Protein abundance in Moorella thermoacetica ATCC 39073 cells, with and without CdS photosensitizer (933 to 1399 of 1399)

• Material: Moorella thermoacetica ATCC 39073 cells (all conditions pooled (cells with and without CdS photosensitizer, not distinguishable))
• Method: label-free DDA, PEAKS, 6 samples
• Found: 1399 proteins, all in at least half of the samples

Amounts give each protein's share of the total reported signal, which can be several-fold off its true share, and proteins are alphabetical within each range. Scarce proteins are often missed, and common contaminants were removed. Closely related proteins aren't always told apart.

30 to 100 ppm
gene	name
fdhD	Sulfur carrier protein FdhD
ftsE	Cell division ATP-binding protein FtsE
hisF	Imidazole glycerol phosphate synthase subunit HisF
ispD	2-C-methyl-D-erythritol 4-phosphate cytidylyltransferase
ispF	2-C-methyl-D-erythritol 2,4-cyclodiphosphate synthase
mobA	Probable molybdenum cofactor guanylyltransferase
Moth_0093	Ppx/GppA phosphatase
Moth_0095	3-octaprenyl-4hydroxybenzoate decarboxylase
Moth_0153	4Fe-4S ferredoxin, iron-sulfur binding protein
Moth_0247	C-terminal processing peptidase-3, Serine peptidase, MEROPS family S41A
Moth_0324	Type II secretion system protein E
Moth_0407	7,8-dihydroneopterin aldolase
Moth_0455	Phosphatidylserine decarboxylase-related protein
Moth_0457	Glutamate 2,3-aminomutase
Moth_0699	Monosaccharide ABC transporter substrate-binding protein, CUT2 family
Moth_0721	4Fe-4S ferredoxin, iron-sulfur binding protein
Moth_0832	Glucokinase
Moth_0916	Riboflavin synthase
Moth_0952	Stage V sporulation protein S
Moth_1042	Zinc metalloprotease
Moth_1133	1,2-diacylglycerol 3-glucosyltransferase
Moth_1232	Xanthine/uracil/vitamin C permease
Moth_1314	Uroporphyrinogen decarboxylase (URO-D) domain-containing protein
Moth_1452	4Fe-4S ferredoxin-type domain-containing protein
Moth_1496	RNA polymerase sigma factor
Moth_1519	Major facilitator superfamily MFS_1
Moth_1543	Glycosyl hydrolase family 98 putative carbohydrate-binding module domain-containing protein
Moth_1570	YgiT-type zinc finger domain-containing protein
Moth_1605	Putative sulfite reductase-associated electron transfer protein DsrJ
Moth_1675	UBA/THIF-type NAD/FAD binding fold protein
Moth_1680	GTP diphosphokinase
Moth_1707	DUF3842 family protein
Moth_1744	Pseudouridine synthase
Moth_1749	Cell division protein ZapA
Moth_1793	DUF1659 domain-containing protein
Moth_2001	YutG/PgpA domain-containing protein
Moth_2014	ATP-dependent DNA helicase
Moth_2140	5-formyltetrahydrofolate cyclo-ligase
Moth_2306	LUD domain-containing protein
Moth_2422	Peptidase M23B
Moth_2485	Serine acetyltransferase
recR	Recombination protein RecR
rimO	Ribosomal protein uS12 methylthiotransferase RimO
rpoZ	DNA-directed RNA polymerase subunit omega
tilS	tRNA(Ile)-lysidine synthase

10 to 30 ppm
symbol	name
argR	Arginine repressor
aroQ	3-dehydroquinate dehydratase
atpB	ATP synthase subunit a
cas1-2	CRISPR-associated endonuclease Cas1 2
cheD	Probable chemoreceptor glutamine deamidase CheD
corA	Magnesium transport protein CorA
dacA	Diadenylate cyclase
def	Peptide deformylase
dinG	3'-5' exonuclease DinG
dnaJ	Chaperone protein DnaJ
dxs	1-deoxy-D-xylulose-5-phosphate synthase
fni	Isopentenyl-diphosphate delta-isomerase
ftsA	Cell division protein FtsA
hemA	Glutamyl-tRNA reductase
hisB	Imidazoleglycerol-phosphate dehydratase
hisG	ATP phosphoribosyltransferase
hisH	Imidazole glycerol phosphate synthase subunit HisH
hisI	Histidine biosynthesis bifunctional protein HisIE
lipA	Lipoyl synthase
minE	Cell division topological specificity factor
mnmE	tRNA modification GTPase MnmE
moaC	Cyclic pyranopterin monophosphate synthase
Moth_0023	Stage 0 sporulation protein A homolog
Moth_0071	Late competence development protein ComFB
Moth_0097	NLPA lipoprotein
Moth_0100	Prenylated flavin chaperone LpdD-like domain-containing protein
Moth_0112	Phosphate transport system permease protein
Moth_0134	Replicative DNA helicase
Moth_0148	Putative transcriptional regulator
Moth_0179	DUF86 domain-containing protein
Moth_0185	DNA polymerase, beta-like region
Moth_0186	DUF86 domain-containing protein
Moth_0210	DUF917 family protein
Moth_0213	2,5-dihydroxypyridine 5,6-dioxygenase
Moth_0223	Diguanylate cyclase (GGDEF domain)
Moth_0226	Cold-shock DNA-binding protein family
Moth_0245	Cell division protein FtsX
Moth_0252	PilT protein-like protein
Moth_0269	Beta-lactamase-like protein
Moth_0294	Transposase IS3/IS911
Moth_0304	Uncharacterized protein
Moth_0330	ATPases involved in chromosome partitioning-like protein
Moth_0343	Uncharacterized protein
Moth_0352	RNA binding S1
Moth_0394	Flagellar Assembly Protein A N-terminal region domain-containing protein
Moth_0405	Binding-protein-dependent transport systems inner membrane component
Moth_0412	2-oxoisovalerate dehydrogenase, E1 component beta subunit
Moth_0417	Glycerol operon regulatory protein
Moth_0425	Uroporphyrinogen decarboxylase (URO-D)
Moth_0452	Formate dehydrogenase gamma subunit
Moth_0480	Rad50/SbcC-type AAA domain-containing protein
Moth_0488	TIGR02677 family protein
Moth_0489	DUF4194 domain-containing protein
Moth_0509	Uncharacterized protein
Moth_0520	dITP/XTP pyrophosphatase
Moth_0521	Diguanylate cyclase (GGDEF domain)
Moth_0535	dTTP/UTP pyrophosphatase
Moth_0540	Peptidoglycan glycosyltransferase
Moth_0541	Septum site-determining protein MinC
Moth_0555	DUF2344 domain-containing protein
Moth_0556	Ribonuclease G
Moth_0574	Bile acid:sodium symporter
Moth_0593	PhoH-like protein
Moth_0594	Metal dependent phosphohydrolase
Moth_0597	DUF502 domain-containing protein
Moth_0598	NUDIX hydrolase
Moth_0609	Fructose-bisphosphate aldolase
Moth_0615	PfkB
Moth_0636	Uncharacterized protein
Moth_0641	Uncharacterized protein
Moth_0672	Protein translocase subunit secB
Moth_0685	PilT protein-like protein
Moth_0690	FIST N domain protein
Moth_0696	Uncharacterized protein
Moth_0715	Uncharacterized protein
Moth_0725	Sigma54 specific transcriptional regulator with PAS sensor, Fis family
Moth_0729	Uncharacterized protein
Moth_0733	IMPACT family member YigZ
Moth_0751	NAD-dependent epimerase/dehydratase
Moth_0753	ATP-grasp domain-containing protein
Moth_0759	Spore protein YkvP/CgeB glycosyl transferase-like domain-containing protein
Moth_0763	Putative restriction endonuclease domain-containing protein
Moth_0783	Flagellar protein FliL
Moth_0822	Ferric uptake regulator, Fur family
Moth_0823	RNA-binding protein KhpB N-terminal domain-containing protein
Moth_0825	ATPase associated with various cellular activities, AAA_5
Moth_0857	RND related barrel-sandwich hybrid domain-containing protein
Moth_0864	Phosphate propanoyltransferase
Moth_0908	FHA domain containing protein
Moth_0911	Cell elongation-specific peptidoglycan D,D-transpeptidase
Moth_0915	Riboflavin biosynthesis protein RibD
Moth_0935	Indolepyruvate oxidoreductase subunit IorA
Moth_0936	Methyltransferase small
Moth_0973	Ribosome biogenesis GTPase A
Moth_0974	Oxygen sensor histidine kinase NreB
Moth_0975	Stage 0 sporulation protein A homolog
Moth_0994	Metallophosphoesterase
Moth_1001	Uncharacterized protein
Moth_1004	Copper amine oxidase-like protein
Moth_1007	2-hydroxyglutaryl-CoA dehydratase, D-component
Moth_1060	dUTPase
Moth_1083	2',3'-cyclic-nucleotide 2'-phosphodiesterase
Moth_1087	Adenosylcobinamide kinase
Moth_1090	SAM (And some other nucleotide) binding protein
Moth_1093	Cobalamin (Vitamin B12) biosynthesis CbiG protein
Moth_1096	Cobalamin (Vitamin B12) biosynthesis CbiX protein
Moth_1104	threonine-phosphate decarboxylase
Moth_1130	histidine kinase
Moth_1151	DUF2229 domain-containing protein
Moth_1155	Biotin/lipoyl attachment
Moth_1172	Phosphate ABC transporter ATP-binding protein, PhoT family
Moth_1173	ABC-2 family transporter protein
Moth_1174	ABC transporter related protein
Moth_1184	Replicative DNA helicase loader DnaI
Moth_1188	Aminotransferase
Moth_1207	5-methyltetrahydrofolate--homocysteine S-methyltransferase
Moth_1209	Methanol:corrinoid methyltransferase
Moth_1226	Purine hydroxylase alpha subunit apoprotein
Moth_1295	Stage 0 sporulation protein A homolog
Moth_1300	Nitrogen regulatory protein P-II
Moth_1310	Transcriptional regulator, GntR family
Moth_1312	Transcriptional regulator, GntR family
Moth_1319	Stage IV sporulation protein A
Moth_1330	1-acyl-sn-glycerol-3-phosphate acyltransferase
Moth_1341	Anthranilate synthase, component II
Moth_1354	Methylated-DNA--protein-cysteine methyltransferase
Moth_1403	cysteine desulfurase
Moth_1474	Anti-sigma-factor antagonist (STAS) domain protein
Moth_1498	Anti-sigma factor antagonist
Moth_1560	DNA-3-methyladenine glycosylase III
Moth_1564	HEPN domain-containing protein
Moth_1576	HEPN
Moth_1584	ATPase associated with various cellular activities, AAA_5
Moth_1597	PBS lyase HEAT-like repeat
Moth_1603	Putative sulfite reductase-associated electron transfer protein DsrP
Moth_1627	Transcriptional regulator, XRE family
Moth_1639	Uncharacterized protein
Moth_1688	Quaternary amine transport ATP-binding protein
Moth_1692	Metal dependent phosphohydrolase
Moth_1742	DUF2229 domain-containing protein
Moth_1745	Pseudouridylate synthase
Moth_1773	Uncharacterized protein
Moth_1789	Nuclease SbcCD subunit D
Moth_1800	Transcriptional regulator, Cro/CI family
Moth_1820	Molybdopterin molybdenumtransferase
Moth_1825	Transcriptional regulator, LysR family
Moth_1837	Lytic transglycosylase, catalytic
Moth_1860	Major facilitator superfamily MFS_1
Moth_1863	Cobalamin (Vitamin B12) biosynthesis CbiM protein
Moth_1887	NADH dehydrogenase (Quinone)
Moth_1890	4Fe-4S ferredoxin, iron-sulfur binding protein
Moth_1948	Carbamate kinase
Moth_1950	Nucleoside ABC transporter membrane protein
Moth_1956	Molybdopterin dehydrogenase, FAD-binding protein
Moth_1964	Stage 0 sporulation protein A homolog
Moth_2005	Predicted sulfurylase small subunit, molybdopterin cytosine dinucleotide biosynthesis
Moth_2038	Trp repressor
Moth_2111	Uroporphyrinogen-III decarboxylase-like protein
Moth_2121	Membrane protein FdrA
Moth_2165	mRNA interferase
Moth_2176	Hydrogenase expression/formation protein HypE
Moth_2197	siroheme decarboxylase
Moth_2203	Heavy metal-(Cd/Co/Hg/Pb/Zn)-translocating P-type ATPase
Moth_2207	PIN domain-containing protein
Moth_2208	Arsenical-resistance protein
Moth_2247	YbbR-like protein
Moth_2274	Transcriptional regulator, GntR family
Moth_2279	SSS sodium solute transporter superfamily
Moth_2298	Transport permease protein
Moth_2299	Glutamine synthetase
Moth_2322	Secretion protein HlyD
Moth_2326	DUF2283 domain-containing protein
Moth_2332	Transcriptional regulator, TetR family
Moth_2353	Macrolide export ATP-binding/permease protein MacB
Moth_2391	UPF0340 protein Moth_2391
Moth_2392	Ribose-5-phosphate isomerase
Moth_2400	DUF2889 domain-containing protein
Moth_2407	Alanine racemase
Moth_2421	CoA-binding protein
Moth_2489	Transcriptional regulator, CarD family
Moth_2495	Metal dependent phosphohydrolase
Moth_2516	Sporulation initiation inhibitor protein Soj
murG	UDP-N-acetylglucosamine--N-acetylmuramyl-(pentapeptide) pyrophosphoryl-undecaprenol N-acetylglucosamine transferase
murT	Lipid II isoglutaminyl synthase (glutamine-hydrolyzing) subunit MurT
mutL	DNA mismatch repair protein MutL
mutM	Formamidopyrimidine-DNA glycosylase
nadK	NAD kinase
nuoK	NADH-quinone oxidoreductase subunit K
nusB	Transcription antitermination protein NusB
pckA1	Phosphoenolpyruvate carboxykinase (ATP) 1
plsY2	Glycerol-3-phosphate acyltransferase 2
polC	DNA polymerase III PolC-type
prmC	Release factor glutamine methyltransferase
pth	Peptidyl-tRNA hydrolase
rimP	Ribosome maturation factor RimP
rnhA	Ribonuclease H
rpe	Ribulose-phosphate 3-epimerase
rplX	Large ribosomal subunit protein uL24
rpmD	Large ribosomal subunit protein uL30
rpsU	Small ribosomal subunit protein bS21
rsgA	Small ribosomal subunit biogenesis GTPase RsgA
rsmA	Ribosomal RNA small subunit methyltransferase A
rsmH	Ribosomal RNA small subunit methyltransferase H
ruvA	Holliday junction branch migration complex subunit RuvA
ruvB	Holliday junction branch migration complex subunit RuvB
sigI	RNA polymerase sigma factor SigI
smpB	SsrA-binding protein
spo0A	Stage 0 sporulation protein A homolog
tatA	Sec-independent protein translocase protein TatA
truA	tRNA pseudouridine synthase A
truB	tRNA pseudouridine synthase B
uvrA	UvrABC system protein A
uxuA	Mannonate dehydratase
xseB	Exodeoxyribonuclease 7 small subunit

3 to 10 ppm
gene name	description
acyP	Acylphosphatase
cbiD	Cobalt-precorrin-5B C(1)-methyltransferase
cobD	Cobalamin biosynthesis protein CobD
lexA	LexA repressor
miaA	tRNA dimethylallyltransferase
Moth_0018	Phosphatidyl-N-methylethanolamine N-methyltransferase
Moth_0041	Arginine decarboxylase
Moth_0053	DUF458 domain-containing protein
Moth_0057	Protein Veg
Moth_0082	MscS Mechanosensitive ion channel
Moth_0133	endopeptidase La
Moth_0147	tRNA-dihydrouridine synthase
Moth_0197	Radical SAM
Moth_0219	Matrilin coiled-coil trimerisation domain-containing protein
Moth_0233	2-octaprenylphenol hydroxylase
Moth_0250	YcfA-like protein
Moth_0253	Transcriptional regulator, AbrB family
Moth_0254	DNA 3'-5' helicase
Moth_0345	Plasmid segregation actin-type ATPase ParM
Moth_0349	DNA topoisomerase
Moth_0353	Uncharacterized protein
Moth_0356	Uncharacterized protein
Moth_0359	Uncharacterized protein
Moth_0371	Probable membrane transporter protein
Moth_0384	Methyl-accepting chemotaxis sensory transducer
Moth_0385	5-methyltetrahydrofolate--homocysteine S-methyltransferase
Moth_0434	DsrE-like protein
Moth_0435	Protein TusB
Moth_0437	Pyridine nucleotide-disulfide oxidoreductase family protein
Moth_0456	DedA
Moth_0459	MotA/TolQ/ExbB proton channel
Moth_0467	ABC transporter related protein
Moth_0491	Wadjet protein JetD C-terminal domain-containing protein
Moth_0498	CRISPR-associated helicase, Cas3 family
Moth_0558	Ribosomal processing cysteine protease Prp
Moth_0599	Cytidine deaminase
Moth_0608	Transcriptional regulator, GntR family
Moth_0610	Bifunctional phosphoglucose/phosphomannose isomerase
Moth_0616	Uncharacterized protein
Moth_0635	cGAS/DncV-like nucleotidyltransferase C-terminal helical domain-containing protein
Moth_0642	DUF1819 family protein
Moth_0675	DNA topoisomerase I
Moth_0679	PilT protein-like protein
Moth_0686	Transcriptional regulator, AbrB family
Moth_0687	Transcriptional regulator, AbrB family
Moth_0698	Transcriptional regulator, DeoR family
Moth_0727	4-hydroxythreonine-4-phosphate dehydrogenase
Moth_0755	UDP-N-acetylglucosamine 2-epimerase
Moth_0757	Nucleotidyl transferase
Moth_0760	Flagellin
Moth_0762	DUF115 domain-containing protein
Moth_0805	CheC, inhibitor of MCP methylation
Moth_0830	Uncharacterized protein
Moth_0837	Stage V sporulation protein D
Moth_0874	ABC transporter related protein
Moth_0885	PIN domain-containing protein
Moth_0943	Thioesterase domain-containing protein
Moth_0965	UPF0122 protein Moth_0965
Moth_1021	Transcriptional modulator of MazE/toxin, MazF
Moth_1022	Mg chelatase-related protein
Moth_1025	DNA protecting protein DprA
Moth_1141	PHP-like protein
Moth_1147	Ferric uptake regulator, Fur family
Moth_1164	ABC transporter related protein
Moth_1223	Precorrin-6A reductase
Moth_1225	Purine hydroxylase beta subunit apoprotein
Moth_1252	Trans-hexaprenyltranstransferase
Moth_1255	DUF3006 domain-containing protein
Moth_1259	Propionate CoA-transferase
Moth_1276	Flagellin N-methylase
Moth_1317	Uroporphyrinogen decarboxylase (URO-D) domain-containing protein
Moth_1345	Amino acid/polyamine/organocation transporter, APC superfamily
Moth_1353	Phosphoesterase, PA-phosphatase related protein
Moth_1367	Glucosylglycerol-phosphate synthase
Moth_1385	4Fe-4S ferredoxin, iron-sulfur binding protein
Moth_1388	4Fe-4S ferredoxin, iron-sulfur binding protein
Moth_1397	DNA polymerase, beta-like region
Moth_1411	Dinitrogenase iron-molybdenum cofactor biosynthesis
Moth_1415	Ferric uptake regulator, Fur family
Moth_1434	FeoA
Moth_1449	Ribonucleoside-triphosphate reductase, anaerobic
Moth_1456	ABC transporter related protein
Moth_1467	Formylmethanofuran dehydrogenase, subunit E
Moth_1468	Uncharacterized protein
Moth_1478	Stage 0 sporulation protein A homolog
Moth_1484	Carbohydrate ABC transporter substrate-binding protein, CUT1 family
Moth_1510	Hemolysin A
Moth_1577	DNA polymerase, beta-like region
Moth_1581	Apolipoprotein A1/A4/E domain protein
Moth_1588	Cl-channel, voltage gated
Moth_1607	RsbT co-antagonist protein RsbRD N-terminal domain-containing protein
Moth_1616	Uncharacterized protein
Moth_1619	Uncharacterized protein
Moth_1624	Redox-active disulfide protein 2
Moth_1685	Substrate-binding region of ABC-type glycine betaine transport system
Moth_1712	Peptidase U32
Moth_1753	tRNA/rRNA methyltransferase (SpoU)
Moth_1755	K+ transporter Trk
Moth_1768	PIN domain-containing protein
Moth_1776	Acetaldehyde dehydrogenase
Moth_1777	4-oxalocrotonate decarboxylase
Moth_1852	Maltodextrin phosphorylase
Moth_1920	Amino acid/polyamine/organocation transporter, APC superfamily
Moth_1930	Amino acid/polyamine/organocation transporter, APC superfamily
Moth_1940	Uncharacterized protein
Moth_1941	Uncharacterized protein
Moth_1961	Purine hydroxylase delta subunit apoprotein
Moth_2011	PilT protein-like protein
Moth_2056	NADH:flavin oxidoreductase/NADH oxidase
Moth_2065	Potassium/proton antiporter membrane subunit, CPA2 family
Moth_2096	Cytochrome bd quinol oxidase subunit 2 apoprotein
Moth_2102	Methyltransferase MtaA/CmuA
Moth_2125	Transcriptional regulator, CdaR family
Moth_2132	Molybdopterin adenylyltransferase
Moth_2150	Metal dependent phosphohydrolase
Moth_2158	[SSU ribosomal protein S18P]-alanine acetyltransferase
Moth_2159	Peptidase M22, glycoprotease
Moth_2160	tRNA threonylcarbamoyladenosine biosynthesis protein TsaE
Moth_2164	Peptidase C26
Moth_2172	Stage 0 sporulation protein A homolog
Moth_2183	Formate hydrogenlyase maturation HycH
Moth_2198	siroheme decarboxylase
Moth_2200	Cytochrome c assembly protein
Moth_2201	Thiamin/hydroxymethyl pyrimidine-binding YkoF putative domain-containing protein
Moth_2202	Transcriptional regulator, ArsR family
Moth_2236	Putative ATP-dependent Lon protease
Moth_2241	site-specific DNA-methyltransferase (adenine-specific)
Moth_2264	4-oxalocrotonate tautomerase
Moth_2272	Creatininase
Moth_2273	Transcriptional regulator, LacI family
Moth_2327	DUF4258 domain-containing protein
Moth_2349	DUF1700 domain-containing protein
Moth_2388	NTP pyrophosphohydrolase MazG-like domain-containing protein
Moth_2393	Protein tyrosine phosphatase
Moth_2419	Copper chaperone CopZ
Moth_2437	LSU ribosomal protein L14E
Moth_2481	RNA methyltransferase TrmH, group 3
Moth_2501	Amino acid/amide ABC transporter membrane protein 1, HAAT family
Moth_2513	Membrane protein YdfK
mraZ	Transcriptional regulator MraZ
prfB	Peptide chain release factor 2
prmA	Ribosomal protein L11 methyltransferase
rimM	Ribosome maturation factor RimM
rpmA	Large ribosomal subunit protein bL27
rpmE	Large ribosomal subunit protein bL31
rsmG	Ribosomal RNA small subunit methyltransferase G
rsmI	Ribosomal RNA small subunit methyltransferase I
sfsA	Sugar fermentation stimulation protein homolog
topA	DNA topoisomerase 1
trmD	tRNA (guanine-N(1)-)-methyltransferase
tsaD	tRNA N6-adenosine threonylcarbamoyltransferase
uvrC	UvrABC system protein C
whiA	Probable cell division protein WhiA

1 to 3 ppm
gene	description
cheB	Protein-glutamate methylesterase/protein-glutamine glutaminase
menG	Demethylmenaquinone methyltransferase
mltG	Endolytic murein transglycosylase
Moth_0096	4-hydroxybenzoate polyprenyltransferase
Moth_0178	DNA polymerase, beta-like region
Moth_0184	PIN domain-containing protein
Moth_0259	Putative gluconeogenesis factor
Moth_0291	AAA ATPase
Moth_0303	Uncharacterized protein
Moth_0329	SAF domain-containing protein
Moth_0335	Type II secretion system protein E
Moth_0450	Formate dehydrogenase
Moth_0510	Putative serine protein kinase, PrkA
Moth_0611	Tagatose-6-phosphate kinase
Moth_0613	Monosaccharide ABC transporter ATP-binding protein, CUT2 family
Moth_0640	Helicase-like protein
Moth_0671	DUF3990 domain-containing protein
Moth_0708	Cobalt transport protein
Moth_0779	Flagellar hook protein FlgE
Moth_0828	histidine kinase
Moth_0869	Pseudouridine synthase
Moth_1006	2-hydroxyglutaryl-CoA dehydratase, D-component
Moth_1072	DNA translocase FtsK
Moth_1085	PHP-like protein
Moth_1163	ABC-2 family transporter protein
Moth_1251	precorrin-2 dehydrogenase
Moth_1262	Transcriptional regulator, LacI family
Moth_1380	Transcriptional regulator, CdaR family
Moth_1383	4Fe-4S ferredoxin, iron-sulfur binding protein
Moth_1400	HTH luxR-type domain-containing protein
Moth_1408	Cobyrinic acid a,c-diamide synthase
Moth_1526	PilT protein-like protein
Moth_1641	Aldo/keto reductase
Moth_1689	Transcriptional regulator, GntR family
Moth_1715	Transcriptional regulator, XRE family
Moth_1808	Uncharacterized protein
Moth_1862	Cobalt ABC transporter CbiQ, permease subunit
Moth_1872	DNA polymerase III subunit alpha
Moth_1903	Transcriptional regulator, TetR family
Moth_1995	UbiA prenyltransferase
Moth_2215	Arsenical resistance operon trans-acting repressor ArsD
Moth_2223	Transcriptional regulator, PadR family
Moth_2237	BREX-1 system phosphatase PglZ type B
Moth_2311	EamA domain-containing protein
Moth_2315	FAD dependent oxidoreductase
Moth_2344	Uroporphyrinogen decarboxylase (URO-D)
Moth_2428	ABC transporter related protein
rqcP	RQC P-site tRNA stabilizing factor
sepF	Cell division protein SepF

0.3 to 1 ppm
symbol	name
Moth_0484	YcfA-like protein
Moth_1546	Type 4 fimbrial biogenesis protein PilX N-terminal domain-containing protein
Moth_1671	Restriction modification system DNA specificity domain
Moth_1828	DUF2680 domain-containing protein
Moth_2059	ABC transporter related protein
murJ	Probable lipid II flippase MurJ